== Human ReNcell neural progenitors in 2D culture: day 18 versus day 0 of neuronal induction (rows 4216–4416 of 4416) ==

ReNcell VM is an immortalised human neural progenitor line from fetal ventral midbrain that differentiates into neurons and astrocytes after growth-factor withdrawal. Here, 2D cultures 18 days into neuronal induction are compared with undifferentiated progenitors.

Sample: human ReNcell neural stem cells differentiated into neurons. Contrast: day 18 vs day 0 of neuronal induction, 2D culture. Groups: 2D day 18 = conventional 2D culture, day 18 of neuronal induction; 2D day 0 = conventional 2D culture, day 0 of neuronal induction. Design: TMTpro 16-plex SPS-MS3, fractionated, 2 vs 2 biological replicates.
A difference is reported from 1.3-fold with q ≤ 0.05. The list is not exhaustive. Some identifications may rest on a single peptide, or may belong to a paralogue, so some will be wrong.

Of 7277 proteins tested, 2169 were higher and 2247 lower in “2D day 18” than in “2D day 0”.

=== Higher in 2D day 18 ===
Gene	Accession	Name	Fold change
TYSND1	Q2T9J0	Peroxisomal leader peptide-processing protease	1.3-fold
TRAPPC3	O43617	Trafficking protein particle complex subunit 3	1.3-fold
FBXL4	Q9UKA2	F-box/LRR-repeat protein 4	1.3-fold
ISCU	Q9H1K1	Iron-sulfur cluster assembly enzyme ISCU	1.3-fold
IDH3A	P50213	Isocitrate dehydrogenase [NAD] subunit alpha, mitochondrial	1.3-fold
SESN1	Q9Y6P5	Sestrin-1	1.3-fold
PSME1	Q06323	Proteasome activator complex subunit 1	1.3-fold
KIDINS220	Q9ULH0	Kinase D-interacting substrate of 220 kDa	1.3-fold
PPP2R5D	Q14738	Serine/threonine-protein phosphatase 2A 56 kDa regulatory subunit delta isoform	1.3-fold
RHPN2	Q8IUC4	Rhophilin-2	1.3-fold
TRAPPC9	Q96Q05	Trafficking protein particle complex subunit 9	1.3-fold
EEA1	Q15075	Early endosome antigen 1	1.3-fold
WDR45	Q9Y484	WD repeat domain phosphoinositide-interacting protein 4	1.3-fold
CERCAM	Q5T4B2	Inactive glycosyltransferase 25 family member 3	1.3-fold
VWA8	A3KMH1	von Willebrand factor A domain-containing protein 8	1.3-fold
TBC1D12	O60347	TBC1 domain family member 12	1.3-fold
CRACD	Q6ZU35	Capping protein-inhibiting regulator of actin dynamics	1.3-fold
SARS2	Q9NP81	Serine--tRNA ligase, mitochondrial	1.3-fold
MIF4GD	A9UHW6	MIF4G domain-containing protein	1.3-fold
SLITRK5	O94991	SLIT and NTRK-like protein 5	1.3-fold
MYH14	Q7Z406	Myosin-14	1.3-fold
EFR3A	Q14156	Protein EFR3 homolog A	1.3-fold
NRAS	P01111	GTPase NRas	1.3-fold
DEGS1	O15121	Sphingolipid delta(4)-desaturase DES1	1.3-fold
GRAMD1A	Q96CP6	Protein Aster-A	1.3-fold
YWHAZ	P63104	14-3-3 protein zeta/delta	1.3-fold
WARS1	P23381	Tryptophan--tRNA ligase, cytoplasmic	1.3-fold
TJP1	Q07157	Tight junction protein 1	1.3-fold
HIP1	O00291	Huntingtin-interacting protein 1	1.3-fold
SNX5	Q9Y5X3	Sorting nexin-5	1.3-fold
PIGT	Q969N2	GPI-anchor transamidase component PIGT	1.3-fold
HEATR5B	Q9P2D3	HEAT repeat-containing protein 5B	1.3-fold
ANXA11	P50995	Annexin A11	1.3-fold
TMED1	Q13445	Transmembrane emp24 domain-containing protein 1	1.3-fold
KIF1B	O60333	Kinesin-like protein KIF1B	1.3-fold
LPCAT4	Q643R3	Lysophospholipid acyltransferase LPCAT4	1.3-fold
HGS	O14964	Hepatocyte growth factor-regulated tyrosine kinase substrate	1.3-fold
POMT1	Q9Y6A1	Protein O-mannosyl-transferase 1	1.3-fold
RNF123	Q5XPI4	E3 ubiquitin-protein ligase RNF123	1.3-fold
NOTCH2	Q04721	Neurogenic locus notch homolog protein 2	1.3-fold
VPS33A	Q96AX1	Vacuolar protein sorting-associated protein 33A	1.3-fold
CNN3	Q15417	Calponin-3	1.3-fold
NAPA	P54920	Alpha-soluble NSF attachment protein	1.3-fold
HERC1	Q15751	Probable E3 ubiquitin-protein ligase HERC1	1.3-fold
MTMR10	Q9NXD2	Myotubularin-related protein 10	1.3-fold
NECAP1	Q8NC96	Adaptin ear-binding coat-associated protein 1	1.3-fold
ATP5IF1	Q9UII2	ATPase inhibitor, mitochondrial	1.3-fold
SNX33	Q8WV41	Sorting nexin-33	1.3-fold
WASHC2C	Q9Y4E1	WASH complex subunit 2C	1.3-fold
CRADD	P78560	Death domain-containing protein CRADD	1.3-fold
LIX1L	Q8IVB5	LIX1-like protein	1.3-fold
PPP3CA	Q08209	Protein phosphatase 3 catalytic subunit alpha	1.3-fold
POFUT1	Q9H488	GDP-fucose protein O-fucosyltransferase 1	1.3-fold
SNX6	Q9UNH7	Sorting nexin-6	1.3-fold
DPYSL5	Q9BPU6	Dihydropyrimidinase-related protein 5	1.3-fold
VPS45	Q9NRW7	Vacuolar protein sorting-associated protein 45	1.3-fold
ATP6V1H	Q9UI12	V-type proton ATPase subunit H	1.3-fold
IARS2	Q9NSE4	Isoleucine--tRNA ligase, mitochondrial	1.3-fold
VPS53	Q5VIR6	Vacuolar protein sorting-associated protein 53 homolog	1.3-fold
MARCKSL1	P49006	MARCKS-related protein	1.3-fold
MAP4	P27816	Microtubule-associated protein 4	1.3-fold
RELCH	Q9P260	RAB11-binding protein RELCH	1.3-fold

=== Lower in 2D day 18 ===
Gene	Accession	Protein	Fold change
NDUFAF4	Q9P032	NADH dehydrogenase [ubiquinone] 1 alpha subcomplex assembly factor 4	1.4-fold
ETF1	P62495	Eukaryotic peptide chain release factor subunit 1	1.4-fold
HMG20A	Q9NP66	High mobility group protein 20A	1.4-fold
MAIP1	Q8WWC4	m-AAA protease-interacting protein 1, mitochondrial	1.4-fold
EIF5B	O60841	Eukaryotic translation initiation factor 5B	1.4-fold
PLCB3	Q01970	1-phosphatidylinositol 4,5-bisphosphate phosphodiesterase beta-3	1.4-fold
AIMP2	Q13155	Aminoacyl tRNA synthase complex-interacting multifunctional protein 2	1.4-fold
AS3MT	Q9HBK9	Arsenite methyltransferase	1.4-fold
FPGS	Q05932	Folylpolyglutamate synthase, mitochondrial	1.4-fold
ANKHD1	Q8IWZ3	Ankyrin repeat and KH domain-containing protein 1	1.4-fold
FDX1	P10109	Adrenodoxin, mitochondrial	1.4-fold
ARFIP1	P53367	Arfaptin-1	1.4-fold
PPP4R3B	Q5MIZ7	Serine/threonine-protein phosphatase 4 regulatory subunit 3B	1.4-fold
NBN	O60934	Nibrin	1.4-fold
MRPL57	Q9BQC6	Large ribosomal subunit protein mL63	1.4-fold
RPS15A	P62244	Small ribosomal subunit protein uS8	1.4-fold
ERCC3	P19447	General transcription and DNA repair factor IIH helicase/translocase subunit XPB	1.4-fold
CNOT1	A5YKK6	CCR4-NOT transcription complex subunit 1	1.4-fold
MSH3	P20585	DNA mismatch repair protein Msh3	1.4-fold
PLOD1	Q02809	Procollagen-lysine,2-oxoglutarate 5-dioxygenase 1	1.4-fold
ZDHHC13	Q8IUH4	Palmitoyltransferase ZDHHC13	1.4-fold
SARNP	P82979	SAP domain-containing ribonucleoprotein	1.4-fold
SCARB1	Q8WTV0	Scavenger receptor class B member 1	1.4-fold
EMSY	Q7Z589	BRCA2-interacting transcriptional repressor EMSY	1.4-fold
UBXN1	Q04323	UBX domain-containing protein 1	1.4-fold
NOC3L	Q8WTT2	Nucleolar complex protein 3 homolog	1.4-fold
MRPL21	Q7Z2W9	Large ribosomal subunit protein bL21m	1.4-fold
FBXO22	Q8NEZ5	F-box only protein 22	1.4-fold
FARSA	Q9Y285	Phenylalanine--tRNA ligase alpha subunit	1.4-fold
PUS7L	Q9H0K6	Pseudouridylate synthase PUS7L	1.4-fold
ENSA	O43768	Alpha-endosulfine	1.4-fold
SOX21	Q9Y651	Transcription factor SOX-21	1.4-fold
COPZ1	P61923	Coatomer subunit zeta-1	1.4-fold
PLP2	Q04941	Proteolipid protein 2	1.4-fold
CDC37	Q16543	Hsp90 co-chaperone Cdc37	1.4-fold
BAG5	Q9UL15	BAG family molecular chaperone regulator 5	1.4-fold
MOB1B	Q7L9L4	MOB kinase activator 1B	1.4-fold
RPL15	P61313	Large ribosomal subunit protein eL15	1.3-fold
GSPT1	P15170	Eukaryotic peptide chain release factor GTP-binding subunit ERF3A	1.3-fold
RIPOR1	Q6ZS17	Rho family-interacting cell polarization regulator 1	1.3-fold
CPD	O75976	Carboxypeptidase D	1.3-fold
PITPNB	P48739	Phosphatidylinositol transfer protein beta isoform	1.3-fold
EIF2B5	Q13144	Translation initiation factor eIF2B subunit epsilon	1.3-fold
LRPPRC	P42704	Leucine-rich PPR motif-containing protein, mitochondrial	1.3-fold
RPS8	P62241	Small ribosomal subunit protein eS8	1.3-fold
ARCN1	P48444	Coatomer subunit delta	1.3-fold
MRPL32	Q9BYC8	Large ribosomal subunit protein bL32m	1.3-fold
RFFL	Q8WZ73	E3 ubiquitin-protein ligase rififylin	1.3-fold
NELFB	Q8WX92	Negative elongation factor B	1.3-fold
FOXK1	P85037	Forkhead box protein K1	1.3-fold
LRRC59	Q96AG4	Leucine-rich repeat-containing protein 59	1.3-fold
PML	P29590	Protein PML	1.3-fold
CDKN2A	P42771	Cyclin-dependent kinase inhibitor 2A	1.3-fold
ZNF148	Q9UQR1	Zinc finger protein 148	1.3-fold
RPA1	P27694	Replication protein A 70 kDa DNA-binding subunit	1.3-fold
ELP1	O95163	Elongator complex protein 1	1.3-fold
R3HDM1	Q15032	R3H domain-containing protein 1	1.3-fold
PAXBP1	Q9Y5B6	PAX3- and PAX7-binding protein 1	1.3-fold
RALY	Q9UKM9	RNA-binding protein Raly	1.3-fold
STARD13	Q9Y3M8	StAR-related lipid transfer protein 13	1.3-fold
APOBEC3C	Q9NRW3	DNA dC->dU-editing enzyme APOBEC-3C	1.3-fold
SHROOM3	Q8TF72	Protein Shroom3	1.3-fold
PRKCD	Q05655	Protein kinase C delta type	1.3-fold
WDR77	Q9BQA1	Methylosome protein WDR77	1.3-fold
GLMN	Q92990	Glomulin	1.3-fold
ATG101	Q9BSB4	Autophagy-related protein 101	1.3-fold
H2AX	P16104	Histone H2AX	1.3-fold
TNPO3	Q9Y5L0	Transportin-3	1.3-fold
CDC34	P49427	Ubiquitin-conjugating enzyme E2 R1	1.3-fold
TEX10	Q9NXF1	Testis-expressed protein 10	1.3-fold
YWHAH	Q04917	14-3-3 protein eta	1.3-fold
FAM25G	B3EWG6	Protein FAM25G	1.3-fold
ARHGEF10	O15013	Rho guanine nucleotide exchange factor 10	1.3-fold
OGT	O15294	UDP-N-acetylglucosamine--peptide N-acetylglucosaminyltransferase 110 kDa subunit	1.3-fold
YLPM1	P49750	YLP motif-containing protein 1	1.3-fold
UBQLN4	Q9NRR5	Ubiquilin-4	1.3-fold
ACTN4	O43707	Alpha-actinin-4	1.3-fold
TAF9B	Q9HBM6	Transcription initiation factor TFIID subunit 9B	1.3-fold
ANP32A	P39687	Acidic leucine-rich nuclear phosphoprotein 32 family member A	1.3-fold
CNOT6L	Q96LI5	CCR4-NOT transcription complex subunit 6-like	1.3-fold
RPS6	P62753	Small ribosomal subunit protein eS6	1.3-fold
RPL18	Q07020	Large ribosomal subunit protein eL18	1.3-fold
G6PD	P11413	Glucose-6-phosphate 1-dehydrogenase	1.3-fold
RPP38	P78345	Ribonuclease P protein subunit p38	1.3-fold
SDF4	Q9BRK5	45 kDa calcium-binding protein	1.3-fold
PRRC1	Q96M27	Protein PRRC1	1.3-fold
MRPL3	P09001	Large ribosomal subunit protein uL3m	1.3-fold
ZNF608	Q9ULD9	Zinc finger protein 608	1.3-fold
NEDD1	Q8NHV4	Protein NEDD1	1.3-fold
DKC1	O60832	H/ACA ribonucleoprotein complex subunit DKC1	1.3-fold
TUT7	Q5VYS8	Terminal uridylyltransferase 7	1.3-fold
SIK2	Q9H0K1	Serine/threonine-protein kinase SIK2	1.3-fold
HELZ	P42694	Probable helicase with zinc finger domain	1.3-fold
CPOX	P36551	Oxygen-dependent coproporphyrinogen-III oxidase, mitochondrial	1.3-fold
USP48	Q86UV5	Ubiquitin carboxyl-terminal hydrolase 48	1.3-fold
EHD3	Q9NZN3	EH domain-containing protein 3	1.3-fold
METAP1	P53582	Methionine aminopeptidase 1	1.3-fold
MTA1	Q13330	Metastasis-associated protein MTA1	1.3-fold
E2F4	Q16254	Transcription factor E2F4	1.3-fold
LSM5	Q9Y4Y9	U6 snRNA-associated Sm-like protein LSm5	1.3-fold
PCBP2	Q15366	Poly(rC)-binding protein 2	1.3-fold
CLPP	Q16740	ATP-dependent Clp protease proteolytic subunit, mitochondrial	1.3-fold
CCDC25	Q86WR0	Coiled-coil domain-containing protein 25	1.3-fold
HSF1	Q00613	Heat shock factor protein 1	1.3-fold
FZR1	Q9UM11	Fizzy-related protein homolog	1.3-fold
AAMP	Q13685	Angio-associated migratory cell protein	1.3-fold
TAMM41	Q96BW9	Phosphatidate cytidylyltransferase, mitochondrial	1.3-fold
GAR1	Q9NY12	H/ACA ribonucleoprotein complex subunit 1	1.3-fold
PDLIM7	Q9NR12	PDZ and LIM domain protein 7	1.3-fold
MTERF4	Q7Z6M4	Transcription termination factor 4, mitochondrial	1.3-fold
NDUFA4	O00483	Cytochrome c oxidase subunit NDUFA4	1.3-fold
MTG2	Q9H4K7	Mitochondrial ribosome-associated GTPase 2	1.3-fold
ATXN3	P54252	Ataxin-3	1.3-fold
RPS11	P62280	Small ribosomal subunit protein uS17	1.3-fold
MTPAP	Q9NVV4	Poly(A) RNA polymerase, mitochondrial	1.3-fold
RBM15	Q96T37	RNA-binding protein 15	1.3-fold
AKT1S1	Q96B36	Proline-rich AKT1 substrate 1	1.3-fold
HARS1	P12081	Histidine--tRNA ligase, cytoplasmic	1.3-fold
ZFR	Q96KR1	Zinc finger RNA-binding protein	1.3-fold
RANBP6	O60518	Ran-binding protein 6	1.3-fold
NDUFA6	P56556	NADH dehydrogenase [ubiquinone] 1 alpha subcomplex subunit 6	1.3-fold
SASH1	O94885	SAM and SH3 domain-containing protein 1	1.3-fold
PAPSS1	O43252	Bifunctional 3'-phosphoadenosine 5'-phosphosulfate synthase 1	1.3-fold
SENP2	Q9HC62	Sentrin-specific protease 2	1.3-fold
NUP88	Q99567	Nuclear pore complex protein Nup88	1.3-fold
MPST	P25325	3-mercaptopyruvate sulfurtransferase	1.3-fold
IGF2R	P11717	Cation-independent mannose-6-phosphate receptor	1.3-fold
CCDC9	Q9Y3X0	Coiled-coil domain-containing protein 9	1.3-fold
METTL2B	Q6P1Q9	tRNA N(3)-cytidine methyltransferase METTL2B	1.3-fold
RPF2	Q9H7B2	Ribosome production factor 2 homolog	1.3-fold
TSFM	P43897	Elongation factor Ts, mitochondrial	1.3-fold
IPO8	O15397	Importin-8	1.3-fold
MARF1	Q9Y4F3	Meiosis regulator and mRNA stability factor 1	1.3-fold
STAT5B	P51692	Signal transducer and activator of transcription 5B	1.3-fold
GTF2I	P78347	General transcription factor II-I	1.3-fold
ZFYVE16	Q7Z3T8	Zinc finger FYVE domain-containing protein 16	1.3-fold
UBE4B	O95155	Ubiquitin conjugation factor E4 B	1.3-fold
MRPS12	O15235	Small ribosomal subunit protein uS12m	1.3-fold
BMI1	P35226	Polycomb complex protein BMI-1	1.3-fold